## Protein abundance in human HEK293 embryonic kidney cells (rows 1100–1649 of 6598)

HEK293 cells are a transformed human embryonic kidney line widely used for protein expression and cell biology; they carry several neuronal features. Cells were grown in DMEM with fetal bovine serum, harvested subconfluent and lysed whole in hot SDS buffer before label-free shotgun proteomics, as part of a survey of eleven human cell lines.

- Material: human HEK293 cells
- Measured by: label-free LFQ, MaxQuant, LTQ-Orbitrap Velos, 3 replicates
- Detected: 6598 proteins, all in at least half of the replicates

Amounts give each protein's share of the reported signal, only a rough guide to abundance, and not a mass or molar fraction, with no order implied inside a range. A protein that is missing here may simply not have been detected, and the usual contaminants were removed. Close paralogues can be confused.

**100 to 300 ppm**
- AATF, Protein AATF
- ABI1, Abl interactor 1
- ACBD3, Golgi resident protein GCP60
- ACOT7, Cytosolic acyl coenzyme A thioester hydrolase
- ACP1, Low molecular weight phosphotyrosine protein phosphatase
- ACSL3, Fatty acid CoA ligase Acsl3
- ACSL4, Long-chain-fatty-acid--CoA ligase 4
- ADA, Adenosine deaminase
- ADNP, Activity-dependent neuroprotector homeobox protein
- AHCYL1, S-adenosylhomocysteine hydrolase-like protein 1
- AIFM2, Ferroptosis suppressor protein 1
- AKAP12, A-kinase anchor protein 12
- ANXA1, Annexin A1
- AP1B1, AP-1 complex subunit beta-1
- AP1G1, AP-1 complex subunit gamma-1
- AP2A1, AP-2 complex subunit alpha-1
- AP2M1, AP-2 complex subunit mu
- APPL1, DCC-interacting protein 13-alpha
- ARHGAP1, Rho GTPase-activating protein 1
- ARHGAP17, Rho GTPase-activating protein 17
- ARHGEF1, Rho guanine nucleotide exchange factor 1
- ARHGEF2, Rho guanine nucleotide exchange factor 2
- ARHGEF7, Rho guanine nucleotide exchange factor 7
- ARID1A, AT-rich interactive domain-containing protein 1A
- ARIH1, E3 ubiquitin-protein ligase ARIH1
- ARIH2, E3 ubiquitin-protein ligase ARIH2
- ARL1, ADP-ribosylation factor-like protein 1
- ARPC1A, Actin-related protein 2/3 complex subunit 1A
- ARPC1B, Actin-related protein 2/3 complex subunit 1B
- ARPC3, Actin-related protein 2/3 complex subunit 3
- ARPC4, Actin-related protein 2/3 complex subunit 4
- ASH2L, Set1/Ash2 histone methyltransferase complex subunit ASH2
- ASS1, Argininosuccinate synthase
- ATP2B4, Plasma membrane calcium-transporting ATPase 4
- ATP5MG, ATP synthase F(0) complex subunit g, mitochondrial
- ATP5PF, ATP synthase peripheral stalk subunit F6, mitochondrial
- ATP6V1C1, V-type proton ATPase subunit C 1
- ATPAF1, ATP synthase mitochondrial F1 complex assembly factor 1
- ATRX, Transcriptional regulator ATRX
- ATXN10, Ataxin-10
- BAG6, Large proline-rich protein BAG6
- BAZ1A, Bromodomain adjacent to zinc finger domain protein 1A
- BCAT1, Branched-chain-amino-acid aminotransferase, cytosolic
- BCCIP, BRCA2 and CDKN1A-interacting protein
- BLTP3A, Bridge-like lipid transfer protein family member 3A
- BOLA2, BolA-like protein 2
- BTF3L4, Transcription factor BTF3 homolog 4
- CA8, Carbonic anhydrase-related protein
- CAPN1, Calpain-1 catalytic subunit
- CARM1, Histone-arginine methyltransferase CARM1
- CAT, Catalase
- CCDC124, Coiled-coil domain-containing protein 124
- CCDC6, Coiled-coil domain-containing protein 6
- CDC16, Cell division cycle protein 16 homolog
- CDC23, Cell division cycle protein 23 homolog
- CDC40, Pre-mRNA-processing factor 17
- CDC42, Cell division control protein 42 homolog
- CDC42BPA, Serine/threonine-protein kinase MRCK alpha
- CDC45, Cell division control protein 45 homolog
- CDV3, Protein CDV3 homolog
- CELF1, CUGBP Elav-like family member 1
- CEP135, Centrosomal protein of 135 kDa
- CERS2, Ceramide synthase 2
- CFL2, Cofilin-2
- CHAF1A, Chromatin assembly factor 1 subunit A
- CHCHD3, MICOS complex subunit MIC19
- CHD1, Chromodomain-helicase-DNA-binding protein 1
- CHD1L, Chromodomain-helicase-DNA-binding protein 1-like
- CHTOP, Chromatin target of PRMT1 protein
- CIP2A, Protein CIP2A
- CKS2, Cyclin-dependent kinases regulatory subunit 2
- CLTA, Clathrin light chain A
- CLTB, Clathrin light chain B
- CMAS, N-acylneuraminate cytidylyltransferase
- CMTR1, Cap-specific mRNA (nucleoside-2'-O-)-methyltransferase 1
- CNDP2, Cytosolic non-specific dipeptidase
- CNN3, Calponin-3
- CNP, 2',3'-cyclic-nucleotide 3'-phosphodiesterase
- CNPY2, Protein canopy homolog 2
- COA7, Cytochrome c oxidase assembly factor 7
- COG6, Conserved oligomeric Golgi complex subunit 6
- COG7, Conserved oligomeric Golgi complex subunit 7
- COMMD4, COMM domain-containing protein 4
- COPE, Coatomer subunit epsilon
- COPS5, COP9 signalosome complex subunit 5
- COPS6, COP9 signalosome complex subunit 6
- COTL1, Coactosin-like protein
- COX5A, Cytochrome c oxidase subunit 5A, mitochondrial
- CPNE1, Copine-1
- CPSF3, Cleavage and polyadenylation specificity factor subunit 3
- CPSF4, Cleavage and polyadenylation specificity factor subunit 4
- CPSF6, Cleavage and polyadenylation specificity factor subunit 6
- CPSF7, Cleavage and polyadenylation specificity factor subunit 7
- CPVL, Probable serine carboxypeptidase CPVL
- CRNKL1, Crooked neck-like protein 1
- CSK, Tyrosine-protein kinase CSK
- CSTF1, Cleavage stimulation factor subunit 1
- CSTF2, Cleavage stimulation factor subunit 2
- CTBP2, C-terminal-binding protein 2
- CTNNA1, Catenin alpha-1
- CTNNBL1, Beta-catenin-like protein 1
- CTNND1, Catenin delta-1
- CTPS2, CTP synthase 2
- CTSD, Cathepsin D
- CUL3, Cullin-3
- CUL5, Cullin-5
- CUTA, Protein CutA
- CWC27, Spliceosome-associated protein CWC27 homolog
- CYB5A, Cytochrome b5
- CYB5B, Cytochrome b5 type B
- CYB5R1, NADH-cytochrome b5 reductase 1
- DAZAP1, DAZ-associated protein 1
- DCAF1, DDB1- and CUL4-associated factor 1
- DCAF13, DDB1- and CUL4-associated factor 13
- DCAF7, DDB1- and CUL4-associated factor 7
- DCP1A, mRNA-decapping enzyme 1A
- DCTN2, Dynactin subunit 2
- DCTN3, Dynactin subunit 3
- DCTPP1, dCTP pyrophosphatase 1
- DDX41, Probable ATP-dependent RNA helicase DDX41
- DDX50, ATP-dependent RNA helicase DDX50
- DDX54, ATP-dependent RNA helicase DDX54
- DENR, Density-regulated protein
- DHFR, Dihydrofolate reductase
- DHRS7, Dehydrogenase/reductase SDR family member 7
- DHX36, ATP-dependent DNA/RNA helicase DHX36
- DIAPH2, Protein diaphanous homolog 2
- DLG1, Disks large homolog 1
- DNAJB11, DnaJ homolog subfamily B member 11
- DNAJC2, DnaJ homolog subfamily C member 2
- DNAJC3, DnaJ homolog subfamily C member 3
- DOCK4, Dedicator of cytokinesis protein 4
- DOCK7, Dedicator of cytokinesis protein 7
- DPP3, Dipeptidyl peptidase 3
- DPP9, Dipeptidyl peptidase 9
- DPYSL5, Dihydropyrimidinase-related protein 5
- DRG2, Developmentally-regulated GTP-binding protein 2
- DUT, Deoxyuridine 5'-triphosphate nucleotidohydrolase, mitochondrial
- DYNC1LI2, Cytoplasmic dynein 1 light intermediate chain 2
- DYNC2H1, Cytoplasmic dynein 2 heavy chain 1
- EEA1, Early endosome antigen 1
- EEF1E1, Eukaryotic translation elongation factor 1 epsilon-1
- EHD1, EH domain-containing protein 1
- EIF2A, Eukaryotic translation initiation factor 2A
- EIF2B1, Translation initiation factor eIF2B subunit alpha
- EIF2B2, Translation initiation factor eIF2B subunit beta
- EIF2B3, Translation initiation factor eIF2B subunit gamma
- EIF3E, Eukaryotic translation initiation factor 3 subunit E
- EIF3H, Eukaryotic translation initiation factor 3 subunit H
- EIF4A2, Eukaryotic initiation factor 4A-II
- EIF4E2, Putative uncharacterized protein EIF4E2
- EIF4G2, Eukaryotic translation initiation factor 4 gamma 2
- ELP1, Elongator complex protein 1
- EMD, Emerin
- ENO2, Gamma-enolase
- ENY2, Transcription and mRNA export factor ENY2
- EPB41, Protein 4.1
- EPS15, Epidermal growth factor receptor substrate 15
- EPS15L1, Epidermal growth factor receptor substrate 15-like 1
- ERCC2, General transcription and DNA repair factor IIH helicase subunit XPD
- ERCC3, General transcription and DNA repair factor IIH helicase/translocase subunit XPB
- ERGIC2, Endoplasmic reticulum-Golgi intermediate compartment protein 2
- ERP44, Endoplasmic reticulum resident protein 44
- ESF1, ESF1 homolog
- EWSR1, RNA-binding protein EWS
- EXOC4, Exocyst complex component 4
- EXOSC2, Exosome complex component RRP4
- FAM120A, Constitutive coactivator of PPAR-gamma-like protein 1
- FANCI, Fanconi anemia group I protein
- FECH, Ferrochelatase, mitochondrial
- FERMT2, Fermitin family homolog 2
- FKBP1A, Peptidyl-prolyl cis-trans isomerase FKBP1A
- FKBP5, Peptidyl-prolyl cis-trans isomerase FKBP5
- FLAD1, FAD synthase
- FLOT1, Flotillin-1
- FTSJ3, pre-rRNA 2'-O-ribose RNA methyltransferase FTSJ3
- FUBP3, Far upstream element-binding protein 3
- GAA, Lysosomal alpha-glucosidase
- GAK, Cyclin-G-associated kinase
- GAPVD1, GTPase-activating protein and VPS9 domain-containing protein 1
- GATD3, Glutamine amidotransferase-like class 1 domain-containing protein 3, mitochondrial
- GCDH, Glutaryl-CoA dehydrogenase, mitochondrial
- GDPGP1, GDP-D-glucose phosphorylase 1
- GET3, ATPase GET3
- GET4, Golgi to ER traffic protein 4 homolog
- GFM1, Elongation factor G, mitochondrial
- GIGYF2, GRB10-interacting GYF protein 2
- GIPC1, PDZ domain-containing protein GIPC1
- GLS, Glutaminase kidney isoform, mitochondrial
- GLUL, Glutamine synthetase
- GMDS, GDP-mannose 4,6 dehydratase
- GNAS, Guanine nucleotide-binding protein G(s) subunit alpha isoforms XLas
- GNB1, Guanine nucleotide-binding protein G(I)/G(S)/G(T) subunit beta-1
- GNPDA1, Glucosamine-6-phosphate deaminase 1
- GNPNAT1, Glucosamine 6-phosphate N-acetyltransferase
- GOLGA3, Golgin subfamily A member 3
- GPX4, Phospholipid hydroperoxide glutathione peroxidase GPX4
- GTF3C4, General transcription factor 3C polypeptide 4
- H1-0, Histone H1.0
- H2AZ1/H2AZ2, Histone H2A.Z
- H3-7, Histone H3-7
- HAGH, Hydroxyacylglutathione hydrolase, mitochondrial
- HDGFL2, Hepatoma-derived growth factor-related protein 2
- HDHD5, Haloacid dehalogenase-like hydrolase domain-containing 5
- HELLS, Lymphoid-specific helicase
- HEXB, Beta-hexosaminidase subunit beta
- HEXIM1, Protein HEXIM1
- HMGB3, High mobility group protein B3
- HMOX2, Heme oxygenase 2
- HNRNPA0, Heterogeneous nuclear ribonucleoprotein A0
- HSD17B10, 3-hydroxyacyl-CoA dehydrogenase type-2
- HSD17B12, Very-long-chain 3-oxoacyl-CoA reductase
- HSPA6, Heat shock 70 kDa protein 6
- IDH1, Isocitrate dehydrogenase [NADP] cytoplasmic
- IDH3A, Isocitrate dehydrogenase [NAD] subunit alpha, mitochondrial
- IDH3G, Isocitrate dehydrogenase [NAD] subunit gamma, mitochondrial
- INA, Alpha-internexin
- INTS3, Integrator complex subunit 3
- IPO11, Importin-11
- IQGAP2, Ras GTPase-activating-like protein IQGAP2
- IRS4, Insulin receptor substrate 4
- ISOC1, Isochorismatase domain-containing protein 1
- JMJD6, Bifunctional arginine demethylase and lysyl-hydroxylase JMJD6
- JUP, cDNA FLJ60424, highly similar to Junction plakoglobin
- KATNB1, Katanin p80 WD40 repeat-containing subunit B1
- KCTD12, BTB/POZ domain-containing protein KCTD12
- KDM1A, Lysine-specific histone demethylase 1A
- KLC1, Kinesin light chain 1
- KLC2, Kinesin light chain 2
- KPNA1, Importin subunit alpha-5
- LANCL2, LanC-like protein 2
- LAS1L, Ribosomal biogenesis protein LAS1L
- LASP1, LIM and SH3 domain protein 1
- LBR, Delta(14)-sterol reductase LBR
- LCMT1, Leucine carboxyl methyltransferase 1
- LGALS3BP, Galectin-3-binding protein
- LIG1, DNA ligase 1
- LIG3, DNA ligase 3
- LONP1, Lon protease homolog, mitochondrial
- LRWD1, Leucine-rich repeat and WD repeat-containing protein 1
- LSM14A, Protein LSM14 homolog A
- MACROH2A2, Core histone macro-H2A.2
- MAD2L1, Mitotic spindle assembly checkpoint protein MAD2A
- MAGED2, Melanoma-associated antigen D2
- MAOA, Amine oxidase [flavin-containing] A
- MAPK3, Mitogen-activated protein kinase 3
- MAPRE2, Microtubule-associated protein RP/EB family member 2
- MAT2B, Methionine adenosyltransferase 2 subunit beta
- MBD3, Methyl-CpG-binding domain protein 3
- MCCC2, Methylcrotonoyl-CoA carboxylase beta chain, mitochondrial
- MCMBP, Mini-chromosome maintenance complex-binding protein
- ME2, NAD-dependent malic enzyme, mitochondrial
- MESD, LRP chaperone MESD
- METAP1, Methionine aminopeptidase 1
- MGME1, Mitochondrial genome maintenance exonuclease 1
- MLEC, Malectin
- MMS19, MMS19 nucleotide excision repair protein homolog
- MOB4, MOB-like protein phocein
- MPST, 3-mercaptopyruvate sulfurtransferase
- MRE11, Double-strand break repair protein MRE11
- MRI1, Methylthioribose-1-phosphate isomerase
- MRPL1, Large ribosomal subunit protein uL1m
- MRPL12, Large ribosomal subunit protein bL12m
- MRPL15, Large ribosomal subunit protein uL15m
- MRPL38, Large ribosomal subunit protein mL38
- MRPL45, Large ribosomal subunit protein mL45
- MRPL49, Large ribosomal subunit protein mL49
- MRPS17, Small ribosomal subunit protein uS17m
- MRPS18B, Small ribosomal subunit protein mS40
- MRPS27, Small ribosomal subunit protein mS27
- MRPS35, Small ribosomal subunit protein mS35
- MSH3, DNA mismatch repair protein Msh3
- MSI1, RNA-binding protein Musashi homolog 1
- MTA1, Metastasis-associated protein MTA1
- MTA2, Metastasis-associated protein MTA2
- MTCH2, Mitochondrial carrier homolog 2
- MTDH, Protein LYRIC
- MTHFD1L, Monofunctional C1-tetrahydrofolate synthase, mitochondrial
- MTHFD2, Bifunctional methylenetetrahydrofolate dehydrogenase/cyclohydrolase, mitochondrial
- MYG1, MYG1 exonuclease
- MYO1B, Unconventional myosin-Ib
- NAA25, N-alpha-acetyltransferase 25, NatB auxiliary subunit
- NAGA, Alpha-N-acetylgalactosaminidase
- NAP1L4, Nucleosome assembly protein 1-like 4
- NAPG, Gamma-soluble NSF attachment protein
- NCAPD2, Condensin complex subunit 1
- NCAPG, Condensin complex subunit 3
- NCAPH, Condensin complex subunit 2
- NDC80, Kinetochore protein NDC80 homolog
- NDUFA11, NADH dehydrogenase [ubiquinone] 1 alpha subcomplex subunit 11
- NDUFC2, NADH dehydrogenase [ubiquinone] 1 subunit C2
- NDUFS6, NADH dehydrogenase [ubiquinone] iron-sulfur protein 6, mitochondrial
- NELFCD, Negative elongation factor C/D
- NGDN, Neuroguidin
- NIPSNAP1, Protein NipSnap homolog 1
- NIT2, Omega-amidase NIT2
- NMD3, 60S ribosomal export protein NMD3
- NOC3L, Nucleolar complex protein 3 homolog
- NOL10, Nucleolar protein 10
- NOMO2, BOS complex subunit NOMO2
- NOP14, Nucleolar protein 14
- NPLOC4, Nuclear protein localization protein 4 homolog
- NPTN, Neuroplastin
- NRBP1, Nuclear receptor-binding protein
- NSDHL, Sterol-4-alpha-carboxylate 3-dehydrogenase, decarboxylating
- NSFL1C, NSFL1 cofactor p47
- NT5C2, Cytosolic purine 5'-nucleotidase
- NT5DC1, 5'-nucleotidase domain-containing protein 1
- NT5DC2, 5'-nucleotidase domain-containing protein 2
- NUCB1, Nucleobindin-1
- NUCB2, Nucleobindin-2
- NUCKS1, Nuclear ubiquitous casein and cyclin-dependent kinase substrate 1
- NUDCD1, NudC domain-containing protein 1
- NUDT4, Diphosphoinositol polyphosphate phosphohydrolase 2
- NUFIP2, FMR1-interacting protein NUFIP2
- NUP107, Nuclear pore complex protein Nup107
- NUP153, Nuclear pore complex protein Nup153
- NUP160, Nuclear pore complex protein Nup160
- NUP188, Nucleoporin NUP188
- NUP210, Nuclear pore membrane glycoprotein 210
- NUP214, Nuclear pore complex protein Nup214
- NUP37, Nucleoporin Nup37
- NUP62, Nuclear pore glycoprotein p62
- NXF1, Nuclear RNA export factor 1
- OGDH, 2-oxoglutarate dehydrogenase complex component E1
- OGT, UDP-N-acetylglucosamine--peptide N-acetylglucosaminyltransferase 110 kDa subunit
- OSBPL11, Oxysterol-binding protein-related protein 11
- OSBPL8, Oxysterol-binding protein-related protein 8
- PAF1, RNA polymerase II-associated factor 1 homolog
- PAFAH1B3, Platelet-activating factor acetylhydrolase IB subunit alpha1
- PALM2AKAP2, PALM2-AKAP2 fusion protein
- PALS2, Protein PALS2
- PAM16, Mitochondrial import inner membrane translocase subunit TIM16
- PARN, Poly(A)-specific ribonuclease PARN
- PCM1, Pericentriolar material 1 protein
- PDCD5, Programmed cell death protein 5
- PDXK, Pyridoxal kinase
- PEPD, Xaa-Pro dipeptidase
- PES1, Pescadillo homolog
- PFKM, ATP-dependent 6-phosphofructokinase, muscle type
- PGAM5, Serine/threonine-protein phosphatase PGAM5, mitochondrial
- PGM3, Phosphoacetylglucosamine mutase
- PHIP, PH-interacting protein
- PHPT1, 14 kDa phosphohistidine phosphatase
- PIGS, GPI-anchor transamidase component PIGS
- PIP4K2C, Phosphatidylinositol 5-phosphate 4-kinase type-2 gamma
- PITRM1, Presequence protease, mitochondrial
- PKN2, Serine/threonine-protein kinase N2
- PLCG1, 1-phosphatidylinositol 4,5-bisphosphate phosphodiesterase gamma-1
- PLIN3, Perilipin-3
- PLS1, Plastin-1
- PLXNB2, Plexin-B2
- PMM2, Phosphomannomutase 2
- PMPCB, Mitochondrial-processing peptidase subunit beta
- PNN, Pinin
- POFUT1, GDP-fucose protein O-fucosyltransferase 1
- POLD2, DNA polymerase delta subunit 2
- POLE, DNA polymerase epsilon catalytic subunit A
- POLR1A, DNA-directed RNA polymerase I subunit RPA1
- POLR2B, DNA-directed RNA polymerase II subunit RPB2
- POLR2H, DNA-directed RNA polymerases I, II, and III subunit RPABC3
- POLR3A, DNA-directed RNA polymerase III subunit RPC1
- PPA2, Inorganic pyrophosphatase 2, mitochondrial
- PPIE, Peptidyl-prolyl cis-trans isomerase E
- PPIL1, Peptidyl-prolyl cis-trans isomerase-like 1
- PPP6C, Serine/threonine-protein phosphatase 6 catalytic subunit
- PPWD1, Peptidylprolyl isomerase domain and WD repeat-containing protein 1
- PRDX5, Peroxiredoxin-5, mitochondrial
- PRKAR1A, cAMP-dependent protein kinase type I-alpha regulatory subunit
- PRKAR2A, cAMP-dependent protein kinase type II-alpha regulatory subunit
- PRKCI, Protein kinase C iota type
- PRP4K, Serine/threonine-protein kinase PRP4 homolog
- PRPF38A, Pre-mRNA-splicing factor 38A
- PRPSAP2, Phosphoribosyl pyrophosphate synthase-associated protein 2
- PRRC1, Protein PRRC1
- PRRC2C, Protein PRRC2C
- PSMB1, Proteasome subunit beta type-1
- PSMB2, Proteasome subunit beta type-2
- PSME2, Proteasome activator complex subunit 2
- PSME4, Proteasome activator complex subunit 4
- PSMG1, Proteasome assembly chaperone 1
- PTPN11, Tyrosine-protein phosphatase non-receptor type 11
- PTRH2, Peptidyl-tRNA hydrolase 2, mitochondrial
- QRICH1, Transcriptional regulator QRICH1
- RAB1B/RAB1C, Ras-related protein Rab-1B
- RAB35, Ras-related protein Rab-35
- RAB3GAP2, Rab3 GTPase-activating protein non-catalytic subunit
- RAB6A, Ras-related protein Rab-6A
- RABGAP1, Rab GTPase-activating protein 1
- RABL6, Rab-like protein 6
- RAD21, Double-strand-break repair protein rad21 homolog
- RAE1, mRNA export factor RAE1
- RBM10, RNA-binding protein 10
- RBM12, RNA-binding protein 12
- REXO2, Oligoribonuclease, mitochondrial
- RFC2, Replication factor C subunit 2
- RFC4, Replication factor C subunit 4
- RING1, E3 ubiquitin-protein ligase RING1
- RNF40, E3 ubiquitin-protein ligase BRE1B
- RNMT, mRNA cap guanine-N(7) methyltransferase
- RNPS1, RNA-binding protein with serine-rich domain 1
- RP11-101E13.2-007, Ubiquitin carboxyl-terminal hydrolase L5
- RPL36, Large ribosomal subunit protein eL36
- RPL36A, Large ribosomal subunit protein eL42
- RPL37A, Large ribosomal subunit protein eL43
- RPRD1B, Regulation of nuclear pre-mRNA domain-containing protein 1B
- RPS21, Small ribosomal subunit protein eS21
- RPS25, Small ribosomal subunit protein eS25
- RPS26/RPS26P11, Small ribosomal subunit protein eS26
- RPS27L/RPS27, Ribosomal protein eS27-like
- RPS6KA3, Ribosomal protein S6 kinase alpha-3
- RRBP1, Ribosome-binding protein 1
- RRS1, Ribosome biogenesis regulatory protein homolog
- RSL1D1, Ribosomal L1 domain-containing protein 1
- RTN4, Reticulon-4
- SART1, U4/U6.U5 tri-snRNP-associated protein 1
- SCAMP3, Secretory carrier-associated membrane protein 3
- SCARB2, Lysosome membrane protein 2
- SDF4, 45 kDa calcium-binding protein
- SDHB, Succinate dehydrogenase [ubiquinone] iron-sulfur subunit, mitochondrial
- SEC23B, Protein transport protein Sec23B
- SEC31A, Protein transport protein Sec31A
- SEC63, Translocation protein SEC63 homolog
- SERPINB6, Serpin B6
- SF1, Splicing factor 1
- SF3A2, Splicing factor 3A subunit 2
- SH3GLB2, Endophilin-B2
- SHMT1, Serine hydroxymethyltransferase, cytosolic
- SHTN1, Shootin-1
- SIN3A, Paired amphipathic helix protein Sin3a
- SLC1A5, Neutral amino acid transporter B(0)
- SLC25A11, Mitochondrial 2-oxoglutarate/malate carrier protein
- SLC25A24, Mitochondrial adenyl nucleotide antiporter SLC25A24
- SLC38A2, Sodium-coupled neutral amino acid symporter 2
- SMARCB1, SWI/SNF-related matrix-associated actin-dependent regulator of chromatin subfamily B member 1
- SMARCC2, SWI/SNF complex subunit SMARCC2
- SMU1, WD40 repeat-containing protein SMU1
- SNRPA, U1 small nuclear ribonucleoprotein A
- SNRPD1, Small nuclear ribonucleoprotein Sm D1
- SNW1, SNW domain-containing protein 1
- SNX5, Sorting nexin-5
- SNX6, Sorting nexin-6
- SOAT1, Sterol O-acyltransferase 1
- SPAG9, C-Jun-amino-terminal kinase-interacting protein 4
- SPC24, Kinetochore protein Spc24
- SPCS2, Signal peptidase complex subunit 2
- SPTBN2, Spectrin beta chain, non-erythrocytic 2
- SRSF10, Serine/arginine-rich splicing factor 10
- SRSF2, Serine/arginine-rich splicing factor 2
- SRSF5, Serine/arginine-rich splicing factor 5
- STAT1, Signal transducer and activator of transcription 1-alpha/beta
- STAU1, Double-stranded RNA-binding protein Staufen homolog 1
- STK26, Serine/threonine-protein kinase 26
- STRBP, Spermatid perinuclear RNA-binding protein
- STRN, Striatin
- STUB1, E3 ubiquitin-protein ligase CHIP
- SUCLG2, Succinate--CoA ligase [GDP-forming] subunit beta, mitochondrial
- SUGP2, SURP and G-patch domain-containing protein 2
- SUN2, SUN domain-containing protein 2
- SUPT5H, Transcription elongation factor SPT5
- SYAP1, Synapse-associated protein 1
- TAF15, TATA-binding protein-associated factor 2N
- TBC1D13, TBC1 domain family member 13
- TBCD, Tubulin-specific chaperone D
- TBL1XR1, F-box-like/WD repeat-containing protein TBL1XR1
- TBL3, Transducin beta-like protein 3
- TCEA1, Transcription elongation factor A protein 1
- TCOF1, Treacle protein
- TFCP2, Alpha-globin transcription factor CP2
- TFIP11, Tuftelin-interacting protein 11
- TFRC, Transferrin receptor protein 1
- THUMPD1, THUMP domain-containing protein 1
- THYN1, Thymocyte nuclear protein 1
- TIA1, Cytotoxic granule associated RNA binding protein TIA1
- TIMM13, Mitochondrial import inner membrane translocase subunit Tim13
- TIMM50, Mitochondrial import inner membrane translocase subunit TIM50
- TJP1, Tight junction protein 1
- TKFC, Triokinase/FMN cyclase
- TM9SF3, Transmembrane 9 superfamily member 3
- TMA7, Translation machinery-associated protein 7
- TMED10, Transmembrane emp24 domain-containing protein 10
- TMSB4X, Thymosin beta-4
- TMX1, Thioredoxin-related transmembrane protein 1
- TNPO2, Transportin-2
- TOMM22, Mitochondrial import receptor subunit TOM22 homolog
- TOR1AIP1, Torsin-1A-interacting protein 1
- TP53, Cellular tumor antigen p53
- TPD52L2, Tumor protein D54
- TPM3, Tropomyosin alpha-3 chain
- TPT1, Translationally-controlled tumor protein
- TPX2, Targeting protein for Xklp2
- TRIP6, Thyroid receptor-interacting protein 6
- TRMT1, tRNA (guanine(26)-N(2))-dimethyltransferase
- TSG101, Tumor susceptibility gene 101 protein
- TSN, Translin
- TSNAX, Translin-associated protein X
- TTC1, Tetratricopeptide repeat protein 1
- TTC27, Tetratricopeptide repeat protein 27
- TXLNA, Alpha-taxilin
- TXLNG, Gamma-taxilin
- TXNDC12, Thioredoxin domain-containing protein 12
- TXNL4A, Thioredoxin-like protein 4A
- TYMS, Thymidylate synthase
- UAP1, UDP-N-acetylhexosamine pyrophosphorylase
- UBA5, Ubiquitin-like modifier-activating enzyme 5
- UBE2E3, Ubiquitin-conjugating enzyme E2 E3
- UBE3A, Ubiquitin-protein ligase E3A
- UBQLN1, Ubiquilin-1
- UBR5, E3 ubiquitin-protein ligase UBR5
- UFL1, E3 UFM1-protein ligase 1
- UNC45A, Protein unc-45 homolog A
- UPF2, Regulator of nonsense transcripts 2
- UPF3B, Regulator of nonsense transcripts 3B
- URB1, Nucleolar pre-ribosomal-associated protein 1
- USP11, Ubiquitin carboxyl-terminal hydrolase 11
- USP16, Ubiquitin carboxyl-terminal hydrolase 16
- USP24, Ubiquitin carboxyl-terminal hydrolase 24
- USP39, Ubiquitin carboxyl-terminal hydrolase 39
- USP47, Ubiquitin carboxyl-terminal hydrolase 47
- USP48, Ubiquitin carboxyl-terminal hydrolase 48
- UTP6, U3 small nucleolar RNA-associated protein 6 homolog
- UTRN, Utrophin
- VAT1, Synaptic vesicle membrane protein VAT-1 homolog
- VPS13C, Intermembrane lipid transfer protein VPS13C
- VPS35, Vacuolar protein sorting-associated protein 35
- VTA1, Vacuolar protein sorting-associated protein VTA1 homolog
- WAPL, Wings apart-like protein homolog
- WASHC2C, WASH complex subunit 2C
- WASHC4, WASH complex subunit 4
- WBP11, WW domain-binding protein 11
- WDHD1, WD repeat and HMG-box DNA-binding protein 1
- WDR26, WD repeat-containing protein 26
- WDR43, WD repeat-containing protein 43
- WDR44, WD repeat-containing protein 44
- WNK1, Serine/threonine-protein kinase WNK1
- XPOT, Exportin-T
- YARS2, Tyrosine--tRNA ligase, mitochondrial
- YBX1, Y-box-binding protein 1
- YTHDC2, 3'-5' RNA helicase YTHDC2
- YTHDF2, YTH domain-containing family protein 2
- ZC3H15, Zinc finger CCCH domain-containing protein 15
- ZC3H18, Zinc finger CCCH domain-containing protein 18
- ZC3H7A, Zinc finger CCCH domain-containing protein 7A
- ZFR, Zinc finger RNA-binding protein
- ZMAT2, Zinc finger matrin-type protein 2
- ZNF207, BUB3-interacting and GLEBS motif-containing protein ZNF207
- ZNF598, E3 ubiquitin-protein ligase ZNF598
- ZNF638, Zinc finger protein 638
- ZRANB2, Zinc finger Ran-binding domain-containing protein 2
- ZW10, Centromere/kinetochore protein zw10 homolog